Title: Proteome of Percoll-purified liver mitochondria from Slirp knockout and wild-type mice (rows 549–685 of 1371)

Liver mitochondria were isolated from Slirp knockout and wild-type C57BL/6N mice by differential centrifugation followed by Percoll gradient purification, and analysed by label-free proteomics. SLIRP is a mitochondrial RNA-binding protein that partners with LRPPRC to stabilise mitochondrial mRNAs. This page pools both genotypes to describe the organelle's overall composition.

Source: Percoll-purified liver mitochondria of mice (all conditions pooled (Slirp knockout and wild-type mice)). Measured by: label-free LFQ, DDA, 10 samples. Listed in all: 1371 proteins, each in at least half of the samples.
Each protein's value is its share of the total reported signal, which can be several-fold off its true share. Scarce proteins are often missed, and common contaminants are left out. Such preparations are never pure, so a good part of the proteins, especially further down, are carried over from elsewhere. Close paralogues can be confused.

• Atp1a1 – Sodium/potassium-transporting ATPase subunit alpha-1 [Q8VDN2]: 110 ppm, annotated in: cell membrane and basolateral cell membrane
• Acot12 – Acetyl-coenzyme A thioesterase [Q9DBK0]: 110 ppm, annotated in: cytoplasm and cytosol
• Rab7a – Ras-related protein Rab-7a [P51150]: 110 ppm, annotated in: cytoplasmic vesicle and phagosome membrane
• Pnpt1 – Polyribonucleotide nucleotidyltransferase 1, mitochondrial [Q8K1R3]: 110 ppm, annotated in: cytoplasm and mitochondrion
• Tmem205 – Transmembrane protein 205 [Q91XE8]: 110 ppm, annotated in: membrane
• Reep6 – Receptor expression-enhancing protein 6 [Q9JM62]: 110 ppm, found in 9 of 10, annotated in: endoplasmic reticulum and cytoplasmic vesicle
• Cisd3 – CDGSH iron-sulfur domain-containing protein 3, mitochondrial [B1AR13]: 110 ppm, annotated in: mitochondrion
• Lman2 – Vesicular integral-membrane protein VIP36 [Q9DBH5]: 110 ppm, annotated in: Golgi
• Tpp1 – Tripeptidyl-peptidase 1 [O89023]: 110 ppm, annotated in: lysosome and melanosome
• Acot4 – Peroxisomal succinyl-coenzyme A thioesterase [Q8BWN8]: 110 ppm, annotated in: peroxisome
• Adh1 – Alcohol dehydrogenase 1 [P00329]: 100 ppm, annotated in: cytoplasm
• Rpl23a – Large ribosomal subunit protein uL23 [P62751]: 100 ppm, found in 9 of 10, annotated in: cytoplasm and nucleus
• Snd1 – Staphylococcal nuclease domain-containing protein 1 [Q78PY7]: 100 ppm, annotated in: cytoplasm and nucleus
• Fkbp2 – Peptidyl-prolyl cis-trans isomerase FKBP2 [P45878]: 100 ppm, annotated in: endoplasmic reticulum
• Gfm2 – Ribosome-releasing factor 2, mitochondrial [Q8R2Q4]: 100 ppm, annotated in: mitochondrion
• Tmem135 – Transmembrane protein 135 [Q9CYV5]: 100 ppm, annotated in: mitochondrion and peroxisome
• Apoo – MICOS complex subunit Mic26 [Q9DCZ4]: 99 ppm, annotated in: mitochondrion and endoplasmic reticulum
• Ces1e – Carboxylesterase 1E [Q64176]: 99 ppm, annotated in: endoplasmic reticulum and microsome membrane
• Rab1a – Ras-related protein Rab-1A [P62821]: 98 ppm, annotated in: Golgi and endoplasmic reticulum
• Acot8 – Acyl-coenzyme A thioesterase 8 [P58137]: 97 ppm, annotated in: peroxisome
• Mrps31 – Small ribosomal subunit protein mS31 [Q61733]: 97 ppm, annotated in: mitochondrion
• Mmab – Corrinoid adenosyltransferase MMAB [Q9D273]: 97 ppm, annotated in: mitochondrion
• Fis1 – Mitochondrial fission 1 protein [Q9CQ92]: 97 ppm, annotated in: mitochondrion and peroxisome
• Rpl24 – Large ribosomal subunit protein eL24 [Q8BP67]: 97 ppm, annotated in: cytoplasm
• Cyp8b1 – 7-alpha-hydroxycholest-4-en-3-one 12-alpha-hydroxylase [O88962]: 96 ppm, annotated in: endoplasmic reticulum and microsome membrane
• Fxn – Frataxin, mitochondrial [O35943]: 96 ppm, found in 9 of 10, annotated in: mitochondrion and cytoplasm
• Nfu1 – NFU1 iron-sulfur cluster scaffold homolog, mitochondrial [Q9QZ23]: 96 ppm, annotated in: mitochondrion and cytoplasm
• Acp6 – Lysophosphatidic acid phosphatase type 6 [Q8BP40]: 96 ppm, annotated in: mitochondrion
• Pxmp4 – Peroxisomal membrane protein 4 [Q9JJW0]: 96 ppm, annotated in: peroxisome
• Pex11a – Peroxisomal membrane protein 11A [Q9Z211]: 95 ppm, annotated in: peroxisome
• Entpd5 – Ectonucleoside triphosphate diphosphohydrolase 5 [Q9WUZ9]: 94 ppm, annotated in: endoplasmic reticulum and secreted
• Rpl10/Rpl10l – Large ribosomal subunit protein uL16 [Q6ZWV3]: 94 ppm, annotated in: cytoplasm
• Fgg – Fibrinogen gamma chain [Q8VCM7]: 94 ppm, annotated in: secreted
• Chchd2 – Coiled-coil-helix-coiled-coil-helix domain-containing protein 2 [Q9D1L0]: 93 ppm, found in 7 of 10, annotated in: nucleus and mitochondrion
• Rpl8 – Large ribosomal subunit protein uL2 [P62918]: 93 ppm, annotated in: cytoplasm
• Cyp2c54 – Cytochrome P450 2C54 [Q6XVG2]: 93 ppm, annotated in: endoplasmic reticulum and microsome membrane
• Mcat – Malonyl-CoA-acyl carrier protein transacylase, mitochondrial [Q8R3F5]: 92 ppm, annotated in: mitochondrion
• G6pc1 – Glucose-6-phosphatase catalytic subunit 1 [P35576]: 91 ppm, annotated in: endoplasmic reticulum
• Sfxn5 – Sideroflexin-5 [Q925N0]: 90 ppm, annotated in: mitochondrion
• Pcbd2 – Pterin-4-alpha-carbinolamine dehydratase 2 [Q9CZL5]: 90 ppm
• Ndufaf2 – NADH dehydrogenase [ubiquinone] 1 alpha subcomplex assembly factor 2 [Q59J78]: 90 ppm, annotated in: mitochondrion
• Rpl23 – Large ribosomal subunit protein uL14 [P62830]: 88 ppm, annotated in: cytoplasm
• Slc25a21 – Mitochondrial 2-oxodicarboxylate carrier [Q8BZ09]: 88 ppm, annotated in: mitochondrion
• Xpnpep3 – Xaa-Pro aminopeptidase 3 [B7ZMP1]: 87 ppm, annotated in: mitochondrion and cytoplasm
• Rpl19 – Large ribosomal subunit protein eL19 [P84099]: 87 ppm, annotated in: cytoplasm
• Arg1 – Arginase-1 [Q61176]: 87 ppm, found in 9 of 10, annotated in: cytoplasm and cytoplasmic granule
• Gfer – FAD-linked sulfhydryl oxidase ALR [P56213]: 87 ppm, annotated in: mitochondrion
• Mrpl13 – Large ribosomal subunit protein uL13m [Q9D1P0]: 87 ppm, annotated in: mitochondrion
• Mrps16 – Small ribosomal subunit protein bS16m [Q9CPX7]: 85 ppm, annotated in: mitochondrion
• Rpl14 – Large ribosomal subunit protein eL14 [Q9CR57]: 85 ppm, annotated in: cytoplasm
• Coq3 – Ubiquinone biosynthesis O-methyltransferase, mitochondrial [Q8BMS4]: 84 ppm, annotated in: mitochondrion
• Isoc2b – Isochorismatase domain-containing protein 2B [Q9DCC7]: 83 ppm, annotated in: cytoplasm and nucleus
• Lipa – Lysosomal acid lipase/cholesteryl ester hydrolase [Q9Z0M5]: 83 ppm, annotated in: lysosome
• Micos13 – MICOS complex subunit MIC13 [Q8R404]: 83 ppm, annotated in: mitochondrion
• Mtdh – Protein LYRIC [Q80WJ7]: 82 ppm, annotated in: endoplasmic reticulum and nucleus
• Mrps2 – Small ribosomal subunit protein uS2m [Q924T2]: 82 ppm, annotated in: mitochondrion
• Htatip2 – Protein HTATIP2 [Q9Z2G9]: 82 ppm, annotated in: cytoplasm
• Rpl28 – Large ribosomal subunit protein eL28 [P41105]: 81 ppm, annotated in: cytoplasm
• Mrps18c – Small ribosomal subunit protein bS18m [Q8R2L5]: 81 ppm, annotated in: mitochondrion
• Rhot2 – Mitochondrial Rho GTPase 2 [Q8JZN7]: 81 ppm, annotated in: mitochondrion
• Myl6 – Myosin light polypeptide 6 [Q60605]: 81 ppm
• Atp5f1e – ATP synthase F(1) complex subunit epsilon, mitochondrial [P56382]: 81 ppm, found in 6 of 10, annotated in: mitochondrion
• Ldha – L-lactate dehydrogenase A chain [P06151]: 81 ppm, annotated in: cytoplasm
• Plpbp – Pyridoxal phosphate homeostasis protein [Q9Z2Y8]: 80 ppm
• Emc1 – ER membrane protein complex subunit 1 [Q8C7X2]: 80 ppm, annotated in: endoplasmic reticulum
• Bcap31 – B-cell receptor-associated protein 31 [Q61335]: 80 ppm, annotated in: endoplasmic reticulum
• Taco1 – Translational activator of cytochrome c oxidase 1 [Q8K0Z7]: 79 ppm, annotated in: mitochondrion
• Clpb – Mitochondrial disaggregase [Q60649]: 79 ppm, annotated in: mitochondrion
• Timm8b – Mitochondrial import inner membrane translocase subunit Tim8 B [P62077]: 79 ppm, annotated in: mitochondrion
• Mmaa – Methylmalonic aciduria type A homolog, mitochondrial [Q8C7H1]: 77 ppm, annotated in: mitochondrion and cytoplasm
• Bcl2l13 – Bcl-2-like protein 13 [P59017]: 77 ppm, annotated in: mitochondrion
• Rpl22 – Large ribosomal subunit protein eL22 [P67984]: 77 ppm, annotated in: cytoplasm
• Mrpl9 – Large ribosomal subunit protein bL9m [Q99N94]: 77 ppm, annotated in: mitochondrion
• Mrpl4 – Large ribosomal subunit protein uL4m [Q9DCU6]: 76 ppm, annotated in: mitochondrion
• Acss3 – Acyl-CoA synthetase short-chain family member 3, mitochondrial [Q14DH7]: 76 ppm, annotated in: mitochondrion
• Abcb10 – ATP-binding cassette sub-family B member 10, mitochondrial [Q9JI39]: 76 ppm, annotated in: mitochondrion
• Yars2 – Tyrosine--tRNA ligase, mitochondrial [Q8BYL4]: 76 ppm, annotated in: mitochondrion
• Scarb2 – Lysosome membrane protein 2 [O35114]: 75 ppm, annotated in: lysosome
• Lgals9 – Galectin-9 [O08573]: 75 ppm, annotated in: cytoplasm and nucleus
• Erap1 – Endoplasmic reticulum aminopeptidase 1 [Q9EQH2]: 75 ppm, annotated in: endoplasmic reticulum
• Ppox – Protoporphyrinogen oxidase [P51175]: 75 ppm, annotated in: mitochondrion
• Dnajc3 – DnaJ homolog subfamily C member 3 [Q91YW3]: 74 ppm, annotated in: endoplasmic reticulum
• Ctsz – Cathepsin Z [Q9WUU7]: 73 ppm, annotated in: lysosome
• Mrps35 – Small ribosomal subunit protein mS35 [Q8BJZ4]: 73 ppm, annotated in: mitochondrion
• Ppt1 – Palmitoyl-protein thioesterase 1 [O88531]: 73 ppm, annotated in: lysosome and secreted
• Mrps7 – Small ribosomal subunit protein uS7m [Q80X85]: 73 ppm, annotated in: mitochondrion
• Pam16 – Mitochondrial import inner membrane translocase subunit TIM16 [Q9CQV1]: 73 ppm, annotated in: mitochondrion
• Chchd4 – Mitochondrial intermembrane space import and assembly protein 40 [Q8VEA4]: 73 ppm, annotated in: mitochondrion
• Pex16 – Peroxisomal membrane protein PEX16 [Q91XC9]: 72 ppm, annotated in: peroxisome
• Rpl27 – Large ribosomal subunit protein eL27 [P61358]: 72 ppm, annotated in: cytoplasm and cytosol
• Mlec – Malectin [Q6ZQI3]: 72 ppm, annotated in: endoplasmic reticulum
• Slc25a45 – Solute carrier family 25 member 45 [Q8CFJ7]: 72 ppm, annotated in: mitochondrion
• Abhd14b – Putative protein-lysine deacylase ABHD14B [Q8VCR7]: 72 ppm, annotated in: cytoplasm and nucleus
• Akap1 – A-kinase anchor protein 1, mitochondrial [O08715]: 71 ppm, annotated in: mitochondrion and endoplasmic reticulum
• Mrpl50 – Large ribosomal subunit protein mL50 [Q8VDT9]: 71 ppm, annotated in: mitochondrion
• Apoe – Apolipoprotein E [P08226]: 71 ppm, annotated in: secreted and extracellular space
• Akr1a1 – Aldo-keto reductase family 1 member A1 [Q9JII6]: 70 ppm, annotated in: cytoplasm and cytosol
• Acox3 – Peroxisomal acyl-coenzyme A oxidase 3 [Q9EPL9]: 70 ppm, annotated in: peroxisome
• Mrpl39 – Large ribosomal subunit protein mL39 [Q9JKF7]: 69 ppm, annotated in: mitochondrion
• Cyp2c37 – Cytochrome P450 2C37 [P56654]: 69 ppm, annotated in: endoplasmic reticulum and microsome membrane
• Ssbp1 – Single-stranded DNA-binding protein, mitochondrial [Q9CYR0]: 69 ppm, annotated in: mitochondrion
• Spg7 – Mitochondrial inner membrane m-AAA protease component paraplegin [Q3ULF4]: 69 ppm, annotated in: mitochondrion
• Q8VE95 – UPF0598 protein C8orf82 homolog: 69 ppm
• Rpl13a – Large ribosomal subunit protein uL13 [P19253]: 68 ppm, annotated in: cytoplasm
• Tmed10 – Transmembrane emp24 domain-containing protein 10 [Q9D1D4]: 68 ppm, annotated in: endoplasmic reticulum and Golgi
• Nsdhl – Sterol-4-alpha-carboxylate 3-dehydrogenase, decarboxylating [Q9R1J0]: 68 ppm, annotated in: endoplasmic reticulum and lipid droplet
• Spryd4 – SPRY domain-containing protein 4 [Q91WK1]: 68 ppm
• Htra2 – Serine protease HTRA2, mitochondrial [Q9JIY5]: 68 ppm, annotated in: mitochondrion
• Rpl35 – Large ribosomal subunit protein uL29 [Q6ZWV7]: 68 ppm, found in 5 of 10, annotated in: cytoplasm
• Sugct – Succinyl-CoA:glutarate CoA-transferase [Q7TNE1]: 67 ppm, annotated in: mitochondrion
• Gnmt – Glycine N-methyltransferase [Q9QXF8]: 67 ppm, annotated in: cytoplasm
• Crat – Carnitine O-acetyltransferase [P47934]: 67 ppm, annotated in: endoplasmic reticulum and peroxisome
• Fkbp11 – Peptidyl-prolyl cis-trans isomerase FKBP11 [Q9D1M7]: 67 ppm, annotated in: membrane
• Fga – Fibrinogen alpha chain [E9PV24]: 67 ppm, annotated in: secreted
• S2bpcox16 – Cytochrome c oxidase assembly protein COX16 homolog, mitochondrial [E9PVN6]: 67 ppm
• Gstm1 – Glutathione S-transferase Mu 1 [P10649]: 66 ppm, annotated in: cytoplasm
• Ccdc47 – PAT complex subunit CCDC47 [Q9D024]: 66 ppm, annotated in: endoplasmic reticulum and rough endoplasmic reticulum membrane
• Mrps30 – Large ribosomal subunit protein mL65 [Q9D0G0]: 65 ppm, annotated in: mitochondrion
• Rhot1 – Mitochondrial Rho GTPase 1 [Q8BG51]: 65 ppm, annotated in: mitochondrion
• Mfn2 – Mitofusin-2 [Q80U63]: 65 ppm, annotated in: mitochondrion
• Dad1 – Dolichyl-diphosphooligosaccharide--protein glycosyltransferase subunit DAD1 [P61804]: 65 ppm, annotated in: endoplasmic reticulum
• Ociad2 – OCIA domain-containing protein 2 [Q9D8W7]: 65 ppm, annotated in: endosome and mitochondrion
• Tmed9 – Transmembrane emp24 domain-containing protein 9 [Q99KF1]: 65 ppm, annotated in: endoplasmic reticulum and Golgi
• Rpl31 – Large ribosomal subunit protein eL31 [P62900]: 64 ppm, annotated in: cytoplasm
• Cnpy2 – Protein canopy homolog 2 [Q9QXT0]: 64 ppm, annotated in: endoplasmic reticulum
• Manf – Mesencephalic astrocyte-derived neurotrophic factor [Q9CXI5]: 64 ppm, annotated in: secreted and endoplasmic reticulum
• Atl3 – Atlastin-3 [Q91YH5]: 64 ppm, annotated in: endoplasmic reticulum
• Ahsg – Alpha-2-HS-glycoprotein [P29699]: 64 ppm, annotated in: secreted
• Ctsh – Pro-cathepsin H [P49935]: 64 ppm, annotated in: lysosome
• Mup20 – Major urinary protein 20 [Q5FW60]: 63 ppm, annotated in: secreted
• Mthfsl – 5-formyltetrahydrofolate cyclo-ligase [L7N466]: 63 ppm
• Mrps23 – Small ribosomal subunit protein mS23 [Q8VE22]: 63 ppm, annotated in: mitochondrion
• Coa3 – Cytochrome c oxidase assembly factor 3 homolog, mitochondrial [Q9D2R6]: 63 ppm, annotated in: mitochondrion
• Mrpl45 – Large ribosomal subunit protein mL45 [Q9D0Q7]: 62 ppm, annotated in: mitochondrion
• Ugt2b35 – UDP-glucuronosyltransferase [Q8BJL9]: 61 ppm
• Nucb1 – Nucleobindin-1 [Q02819]: 61 ppm, annotated in: Golgi and cytoplasm
• Sirt5 – NAD-dependent protein deacylase sirtuin-5, mitochondrial [Q8K2C6]: 61 ppm, annotated in: mitochondrion and cytoplasm